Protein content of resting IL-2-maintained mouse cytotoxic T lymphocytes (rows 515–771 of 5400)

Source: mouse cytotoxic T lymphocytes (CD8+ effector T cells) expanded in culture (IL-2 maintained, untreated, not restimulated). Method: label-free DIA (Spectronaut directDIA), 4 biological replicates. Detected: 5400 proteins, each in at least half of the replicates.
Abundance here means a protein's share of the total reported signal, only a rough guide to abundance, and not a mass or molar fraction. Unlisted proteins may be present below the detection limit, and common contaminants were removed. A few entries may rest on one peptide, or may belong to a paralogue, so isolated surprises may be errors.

| Rank | Gene | Description | Share (%) |
| --- | --- | --- | --- |
| 515 | Aldh18a1 | Delta-1-pyrroline-5-carboxylate synthase | 0.029 |
| 516 | Sae1 | SUMO-activating enzyme subunit 1 | 0.029 |
| 517 | Septin11 | Septin-11 | 0.029 |
| 518 | Hnrnpa0 | Heterogeneous nuclear ribonucleoprotein A0 | 0.029 |
| 519 | Tardbp | TAR DNA-binding protein 43 | 0.028 |
| 520 | Bsg | Basigin | 0.028 |
| 521 | Acot7 | Cytosolic acyl coenzyme A thioester hydrolase | 0.028 |
| 522 | Pfkl | ATP-dependent 6-phosphofructokinase, liver type | 0.028 |
| 523 | Nfkb1 | Nuclear factor NF-kappa-B p105 subunit | 0.028 |
| 524 | Srrm2 | Serine/arginine repetitive matrix protein 2 | 0.028 |
| 525 | Fkbp3 | Peptidyl-prolyl cis-trans isomerase FKBP3 | 0.028 |
| 526 | Samhd1 | Deoxynucleoside triphosphate triphosphohydrolase SAMHD1 | 0.028 |
| 527 | Rpl36 | Large ribosomal subunit protein eL36 | 0.028 |
| 528 | Psmd13 | 26S proteasome non-ATPase regulatory subunit 13 | 0.028 |
| 529 | Nolc1 | Nucleolar and coiled-body phosphoprotein 1 | 0.028 |
| 530 | Sf3b2 | Splicing factor 3B subunit 2 | 0.028 |
| 531 | Rps27l | Small ribosomal subunit protein eS27-like | 0.028 |
| 532 | Etfa | Electron transfer flavoprotein subunit alpha, mitochondrial | 0.028 |
| 533 | Eif3m | Eukaryotic translation initiation factor 3 subunit M | 0.028 |
| 534 | Diaph1 | Protein diaphanous homolog 1 | 0.027 |
| 535 | Psma3 | Proteasome subunit alpha type-3 | 0.027 |
| 536 | Fabp5 | Fatty acid-binding protein 5 | 0.027 |
| 537 | Rtcb | RNA-splicing ligase RtcB homolog | 0.027 |
| 538 | H2az1/H2az2 | Histone H2A.Z | 0.027 |
| 539 | Ddx46 | Probable ATP-dependent RNA helicase DDX46 | 0.027 |
| 540 | Hdac1 | Histone deacetylase 1 | 0.027 |
| 541 | Aprt | Adenine phosphoribosyltransferase | 0.027 |
| 542 | Septin1 | Septin-1 | 0.027 |
| 543 | Psmd6 | 26S proteasome non-ATPase regulatory subunit 6 | 0.027 |
| 544 | Tpt1 | Translationally-controlled tumor protein | 0.027 |
| 545 | Prkcsh | Glucosidase 2 subunit beta | 0.027 |
| 546 | Dpp3 | Dipeptidyl peptidase 3 | 0.027 |
| 547 | Esd | S-formylglutathione hydrolase | 0.027 |
| 548 | U2af1 | Splicing factor U2AF 35 kDa subunit | 0.026 |
| 549 | Psmc1 | 26S proteasome regulatory subunit 4 | 0.026 |
| 550 | Ddx1 | ATP-dependent RNA helicase DDX1 | 0.026 |
| 551 | Yars1 | Tyrosine--tRNA ligase, cytoplasmic | 0.026 |
| 552 | Puf60 | Poly(U)-binding-splicing factor PUF60 | 0.026 |
| 553 | Farsb | Phenylalanine--tRNA ligase beta subunit | 0.026 |
| 554 | Snrpb | Small nuclear ribonucleoprotein-associated protein B | 0.026 |
| 555 | Rps24 | Small ribosomal subunit protein eS24 | 0.026 |
| 556 | Tufm | Elongation factor Tu, mitochondrial | 0.026 |
| 557 | Psmb2 | Proteasome subunit beta type-2 | 0.026 |
| 558 | Aldh9a1 | 4-trimethylaminobutyraldehyde dehydrogenase | 0.026 |
| 559 | Psma2 | Proteasome subunit alpha type-2 | 0.026 |
| 560 | Smc1a | Structural maintenance of chromosomes protein 1A | 0.026 |
| 561 | Gvin1 | Interferon-induced very large GTPase 1 | 0.026 |
| 562 | Psmb3 | Proteasome subunit beta type-3 | 0.026 |
| 563 | Fh | Fumarate hydratase, mitochondrial | 0.026 |
| 564 | Taf15 | TAF15 RNA polymerase II, TATA box binding protein (TBP)-associated factor | 0.026 |
| 565 | Sf3a1 | Splicing factor 3A subunit 1 | 0.026 |
| 566 | Dbnl | Drebrin-like protein | 0.026 |
| 567 | Idh3a | Isocitrate dehydrogenase [NAD] subunit alpha, mitochondrial | 0.026 |
| 568 | Casp8 | Caspase-8 | 0.025 |
| 569 | Zap70 | Tyrosine-protein kinase ZAP-70 | 0.025 |
| 570 | Sri | Sorcin | 0.025 |
| 571 | Inpp5d | Phosphatidylinositol 3,4,5-trisphosphate 5-phosphatase 1 | 0.025 |
| 572 | Umps | Uridine 5'-monophosphate synthase | 0.025 |
| 573 | Prps1 | Ribose-phosphate pyrophosphokinase 1 | 0.025 |
| 574 | Acsl4 | Long-chain-fatty-acid--CoA ligase 4 | 0.025 |
| 575 | Hcfc1 | Host cell factor 1 | 0.025 |
| 576 | Rpl37a | Large ribosomal subunit protein eL43 | 0.025 |
| 577 | Ywhab | 14-3-3 protein beta/alpha | 0.025 |
| 578 | Ndufv1 | NADH dehydrogenase [ubiquinone] flavoprotein 1, mitochondrial | 0.025 |
| 579 | Rab7a | Ras-related protein Rab-7a | 0.025 |
| 580 | Nup93 | Nuclear pore complex protein Nup93 | 0.025 |
| 581 | Ak2 | Adenylate kinase 2, mitochondrial | 0.025 |
| 582 | Raly | RNA-binding protein Raly | 0.025 |
| 583 | Sh3kbp1 | SH3 domain-containing kinase-binding protein 1 | 0.025 |
| 584 | Slc25a4 | ADP/ATP translocase 1 | 0.025 |
| 585 | Rbm3 | RNA-binding protein 3 | 0.025 |
| 586 | Snu13 | NHP2-like protein 1 | 0.025 |
| 587 | S100a4 | Protein S100-A4 | 0.025 |
| 588 | Cacybp | Calcyclin-binding protein | 0.025 |
| 589 | Ipo7 | Importin-7 | 0.024 |
| 590 | Upf1 | Regulator of nonsense transcripts 1 | 0.024 |
| 591 | Thrap3 | Thyroid hormone receptor-associated protein 3 | 0.024 |
| 592 | Gm2a | Ganglioside GM2 activator | 0.024 |
| 593 | Dnaja2 | DnaJ homolog subfamily A member 2 | 0.024 |
| 594 | Erap1 | Endoplasmic reticulum aminopeptidase 1 | 0.024 |
| 595 | Parp1 | Poly [ADP-ribose] polymerase 1 | 0.024 |
| 596 | Themis | Protein THEMIS | 0.024 |
| 597 | Ostf1 | Osteoclast-stimulating factor 1 | 0.024 |
| 598 | Wars1 | Tryptophan--tRNA ligase, cytoplasmic | 0.024 |
| 599 | Nup98 | Nuclear pore complex protein Nup98-Nup96 | 0.024 |
| 600 | Srp72 | Signal recognition particle subunit SRP72 | 0.024 |
| 601 | Trap1 | Heat shock protein 75 kDa, mitochondrial | 0.024 |
| 602 | Pfas | Phosphoribosylformylglycinamidine synthase | 0.024 |
| 603 | Smc3 | Structural maintenance of chromosomes protein 3 | 0.024 |
| 604 | Nherf1 | Na(+)/H(+) exchange regulatory cofactor NHE-RF1 | 0.024 |
| 605 | Nap1l4 | Nucleosome assembly protein 1-like 4 | 0.024 |
| 606 | Gspt1 | Eukaryotic peptide chain release factor GTP-binding subunit ERF3A | 0.024 |
| 607 | Ap2b1 | AP-2 complex subunit beta | 0.024 |
| 608 | Txnl1 | Thioredoxin-like protein 1 | 0.024 |
| 609 | Cars1 | Cysteine--tRNA ligase, cytoplasmic | 0.023 |
| 610 | Polr2a | DNA-directed RNA polymerase II subunit RPB1 | 0.023 |
| 611 | Rab1a | Ras-related protein Rab-1A | 0.023 |
| 612 | Usp14 | Ubiquitin carboxyl-terminal hydrolase 14 | 0.023 |
| 613 | Uggt1 | UDP-glucose:glycoprotein glucosyltransferase 1 | 0.023 |
| 614 | Fam107b | Protein FAM107B | 0.023 |
| 615 | Tmsb4x | Thymosin beta-4 | 0.023 |
| 616 | Srp68 | Signal recognition particle subunit SRP68 | 0.023 |
| 617 | Fkbp5 | Peptidyl-prolyl cis-trans isomerase FKBP5 | 0.023 |
| 618 | Btf3 | Transcription factor BTF3 | 0.023 |
| 619 | Abcf1 | ATP-binding cassette sub-family F member 1 | 0.023 |
| 620 | Tuba1c | Tubulin alpha-1C chain | 0.023 |
| 621 | Rbm8a | RNA-binding protein 8A | 0.023 |
| 622 | Lman2 | Vesicular integral-membrane protein VIP36 | 0.023 |
| 623 | Tap1 | Antigen peptide transporter 1 | 0.023 |
| 624 | Was | Actin nucleation-promoting factor WAS | 0.023 |
| 625 | Strap | Serine-threonine kinase receptor-associated protein | 0.023 |
| 626 | Twf2 | Twinfilin-2 | 0.023 |
| 627 | Srsf4 | Serine/arginine-rich splicing factor 4 | 0.023 |
| 628 | Mapk1 | Mitogen-activated protein kinase 1 | 0.023 |
| 629 | Ogdh | 2-oxoglutarate dehydrogenase complex component E1 | 0.023 |
| 630 | Hspa1l | Heat shock 70 kDa protein 1-like | 0.023 |
| 631 | Stat3 | Signal transducer and activator of transcription 3 | 0.023 |
| 632 | Hint1 | Adenosine 5'-monophosphoramidase HINT1 | 0.022 |
| 633 | Nsfl1c | NSFL1 cofactor p47 | 0.022 |
| 634 | Baz1b | Tyrosine-protein kinase BAZ1B | 0.022 |
| 635 | Got1 | Aspartate aminotransferase, cytoplasmic | 0.022 |
| 636 | Ddost | Dolichyl-diphosphooligosaccharide--protein glycosyltransferase 48 kDa subunit | 0.022 |
| 637 | Sec61g | Protein transport protein Sec61 subunit gamma | 0.022 |
| 638 | Ncapd2 | Condensin complex subunit 1 | 0.022 |
| 639 | Rab11b | Ras-related protein Rab-11B | 0.022 |
| 640 | Csk | Tyrosine-protein kinase CSK | 0.022 |
| 641 | Arcn1 | Coatomer subunit delta | 0.022 |
| 642 | Api5 | Apoptosis inhibitor 5 | 0.022 |
| 643 | Hspa14 | Heat shock 70 kDa protein 14 | 0.022 |
| 644 | Plac8 | Placenta-specific gene 8 protein | 0.022 |
| 645 | Tcof1 | Treacle protein | 0.022 |
| 646 | Casp3 | Caspase-3 | 0.022 |
| 647 | Naa15 | N-alpha-acetyltransferase 15, NatA auxiliary subunit | 0.022 |
| 648 | Atp5pd | ATP synthase peripheral stalk subunit d, mitochondrial | 0.022 |
| 649 | Hp1bp3 | Heterochromatin protein 1-binding protein 3 | 0.022 |
| 650 | Lnpep | Leucyl-cystinyl aminopeptidase | 0.022 |
| 651 | Pnp | Purine nucleoside phosphorylase | 0.022 |
| 652 | Coro7 | Coronin-7 | 0.022 |
| 653 | Nup88 | Nuclear pore complex protein Nup88 | 0.021 |
| 654 | Rasal3 | RAS protein activator like-3 | 0.021 |
| 655 | Cept1 | Choline/ethanolaminephosphotransferase 1 | 0.021 |
| 656 | Kif5b | Kinesin-1 heavy chain | 0.021 |
| 657 | Ahsa1 | Activator of 90 kDa heat shock protein ATPase homolog 1 | 0.021 |
| 658 | Etfb | Electron transfer flavoprotein subunit beta | 0.021 |
| 659 | Ckap5 | Cytoskeleton-associated protein 5 | 0.021 |
| 660 | Cnbp | CCHC-type zinc finger nucleic acid binding protein | 0.021 |
| 661 | Nampt | Nicotinamide phosphoribosyltransferase | 0.021 |
| 662 | Pdcd11 | Protein RRP5 homolog | 0.021 |
| 663 | Lck | Proto-oncogene tyrosine-protein kinase LCK | 0.021 |
| 664 | Sec61a1 | Protein transport protein Sec61 subunit alpha isoform 1 | 0.021 |
| 665 | Eif5 | Eukaryotic translation initiation factor 5 | 0.021 |
| 666 | Fen1 | Flap endonuclease 1 | 0.021 |
| 667 | Mat2a | S-adenosylmethionine synthase isoform type-2 | 0.021 |
| 668 | Psmc4 | 26S proteasome regulatory subunit 6B | 0.021 |
| 669 | Manf | Mesencephalic astrocyte-derived neurotrophic factor | 0.021 |
| 670 | Mta2 | Metastasis-associated protein MTA2 | 0.021 |
| 671 | Eif3h | Eukaryotic translation initiation factor 3 subunit H | 0.021 |
| 672 | Rpa1 | Replication protein A 70 kDa DNA-binding subunit | 0.021 |
| 673 | Snrpe | Small nuclear ribonucleoprotein E | 0.021 |
| 674 | Aimp1 | Aminoacyl tRNA synthase complex-interacting multifunctional protein 1 | 0.021 |
| 675 | Srrt | Serrate RNA effector molecule homolog | 0.021 |
| 676 | Map4 | Microtubule-associated protein 4 | 0.02 |
| 677 | Heatr1 | HEAT repeat-containing 1 | 0.02 |
| 678 | Csde1 | Cold shock domain-containing protein E1 | 0.02 |
| 679 | Efhd2 | EF-hand domain-containing protein D2 | 0.02 |
| 680 | Mapre1 | Microtubule-associated protein RP/EB family member 1 | 0.02 |
| 681 | Atp1b3 | Sodium/potassium-transporting ATPase subunit beta-3 | 0.02 |
| 682 | Ddx6 | Probable ATP-dependent RNA helicase DDX6 | 0.02 |
| 683 | Tnpo1 | Transportin-1 | 0.02 |
| 684 | Sf1 | Splicing factor 1 | 0.02 |
| 685 | Tap2 | Antigen peptide transporter 2 | 0.02 |
| 686 | Snrpa | U1 small nuclear ribonucleoprotein A | 0.02 |
| 687 | Hdgf | Hepatoma-derived growth factor | 0.02 |
| 688 | Atp5pb | ATP synthase peripheral stalk subunit b, mitochondrial | 0.02 |
| 689 | Sec23b | Protein transport protein Sec23B | 0.02 |
| 690 | Acat2 | Acetyl-CoA acetyltransferase, cytosolic | 0.02 |
| 691 | Acaca | Acetyl-CoA carboxylase 1 | 0.02 |
| 692 | Bin2 | Bridging integrator 2 | 0.02 |
| 693 | Fnbp1 | Formin-binding protein 1 | 0.02 |
| 694 | Rpl36a | Large ribosomal subunit protein eL42 | 0.02 |
| 695 | Top2b | DNA topoisomerase 2-beta | 0.02 |
| 696 | Ola1 | Obg-like ATPase 1 | 0.02 |
| 697 | Slc2a3 | Solute carrier family 2, facilitated glucose transporter member 3 | 0.02 |
| 698 | Tes | Testin | 0.02 |
| 699 | Surf4 | Surfeit locus protein 4 | 0.02 |
| 700 | St13 | Hsc70-interacting protein | 0.02 |
| 701 | Hars1 | Histidine--tRNA ligase, cytoplasmic | 0.02 |
| 702 | Eif5b | Eukaryotic translation initiation factor 5B | 0.02 |
| 703 | Glrx3 | Glutaredoxin-3 | 0.019 |
| 704 | Ncapg | Non-SMC condensin I complex, subunit G | 0.019 |
| 705 | Idi1 | Isopentenyl-diphosphate Delta-isomerase 1 | 0.019 |
| 706 | Pgls | 6-phosphogluconolactonase | 0.019 |
| 707 | Vdac3 | Non-selective voltage-gated ion channel VDAC3 | 0.019 |
| 708 | Khdrbs1 | KH domain-containing, RNA-binding, signal transduction-associated protein 1 | 0.019 |
| 709 | Ube2d3/Ube2d2 | Ubiquitin-conjugating enzyme E2 D3 | 0.019 |
| 710 | Rcc1 | Regulator of chromosome condensation | 0.019 |
| 711 | Elob | Elongin-B | 0.019 |
| 712 | Capn1 | Calpain-1 catalytic subunit | 0.019 |
| 713 | Uqcrc2 | Cytochrome b-c1 complex subunit 2, mitochondrial | 0.019 |
| 714 | Basp1 | Brain acid soluble protein 1 | 0.019 |
| 715 | Prmt5 | Protein arginine N-methyltransferase 5 | 0.019 |
| 716 | Ube2k | Ubiquitin-conjugating enzyme E2 K | 0.019 |
| 717 | Eif3j1 | Eukaryotic translation initiation factor 3 subunit J-A | 0.019 |
| 718 | Cycs | Cytochrome c, somatic | 0.019 |
| 719 | Txnrd1 | Thioredoxin reductase 1, cytoplasmic | 0.019 |
| 720 | S100a10 | Protein S100-A10 | 0.019 |
| 721 | Satb1 | DNA-binding protein SATB1 | 0.019 |
| 722 | Rbm14 | RNA-binding protein 14 | 0.019 |
| 723 | Cox4i1 | Cytochrome c oxidase subunit 4 isoform 1, mitochondrial | 0.019 |
| 724 | Gpatch11 | G patch domain-containing protein 11 | 0.019 |
| 725 | Coro1c | Coronin-1C | 0.019 |
| 726 | Gpd2 | Glycerol-3-phosphate dehydrogenase, mitochondrial | 0.019 |
| 727 | Dctn1 | Dynactin subunit 1 | 0.019 |
| 728 | Eif4g2 | Eukaryotic translation initiation factor 4 gamma 2 | 0.019 |
| 729 | Atp6v1a | V-type proton ATPase catalytic subunit A | 0.018 |
| 730 | Ddx19a | ATP-dependent RNA helicase DDX19A | 0.018 |
| 731 | Rbbp7 | Histone-binding protein RBBP7 | 0.018 |
| 732 | Ppp1ca | Serine/threonine-protein phosphatase PP1-alpha catalytic subunit | 0.018 |
| 733 | Crip1 | Cysteine-rich protein 1 | 0.018 |
| 734 | Hsd17b12 | Very-long-chain 3-oxoacyl-CoA reductase | 0.018 |
| 735 | Impa2 | Inositol monophosphatase 2 | 0.018 |
| 736 | Adss2 | Adenylosuccinate synthetase isozyme 2 | 0.018 |
| 737 | Nup205 | Nucleoporin 205 | 0.018 |
| 738 | Npm3 | Nucleoplasmin-3 | 0.018 |
| 739 | Dnaja1 | DnaJ homolog subfamily A member 1 | 0.018 |
| 740 | Abcf2 | ATP-binding cassette sub-family F member 2 | 0.018 |
| 741 | Pds5a | Sister chromatid cohesion protein PDS5 homolog A | 0.018 |
| 742 | Spcs2 | Signal peptidase complex subunit 2 | 0.018 |
| 743 | Copg1 | Coatomer subunit gamma-1 | 0.018 |
| 744 | Tubb6 | Tubulin beta-6 chain | 0.018 |
| 745 | Bag6 | Large proline-rich protein BAG6 | 0.018 |
| 746 | Pafah1b1 | Platelet-activating factor acetylhydrolase IB subunit beta | 0.018 |
| 747 | Smarcc1 | SWI/SNF complex subunit SMARCC1 | 0.018 |
| 748 | Ap2a1 | AP-2 complex subunit alpha-1 | 0.018 |
| 749 | Eloc | Elongin-C | 0.018 |
| 750 | Anp32e | Acidic leucine-rich nuclear phosphoprotein 32 family member E | 0.018 |
| 751 | Farsa | Phenylalanine--tRNA ligase alpha subunit | 0.018 |
| 752 | C1qbp | Complement component 1 Q subcomponent-binding protein, mitochondrial | 0.018 |
| 753 | Ecpas | Proteasome adapter and scaffold protein ECM29 | 0.018 |
| 754 | Caprin1 | Caprin-1 | 0.018 |
| 755 | Lap3 | Cytosol aminopeptidase | 0.018 |
| 756 | Dcps | m7GpppX diphosphatase | 0.018 |
| 757 | Septin2 | Septin-2 | 0.018 |
| 758 | Ewsr1 | RNA-binding protein EWS | 0.018 |
| 759 | Sarnp | SAP domain-containing ribonucleoprotein | 0.018 |
| 760 | Tecr | Very-long-chain enoyl-CoA reductase | 0.018 |
| 761 | Prf1 | Perforin-1 | 0.018 |
| 762 | Sash3 | SAM and SH3 domain-containing protein 3 | 0.018 |
| 763 | Atp5po | ATP synthase peripheral stalk subunit OSCP, mitochondrial | 0.018 |
| 764 | Cyb5a | Cytochrome b5 | 0.018 |
| 765 | Ldhb | L-lactate dehydrogenase B chain | 0.018 |
| 766 | Nucb1 | Nucleobindin-1 | 0.018 |
| 767 | Nop2 | 28S rRNA (cytosine-C(5))-methyltransferase | 0.017 |
| 768 | Rad23b | UV excision repair protein RAD23 homolog B | 0.017 |
| 769 | Cyp51a1 | Lanosterol 14-alpha demethylase | 0.017 |
| 770 | Rbm39 | RNA-binding protein 39 | 0.017 |
| 771 | Blmh | Bleomycin hydrolase | 0.017 |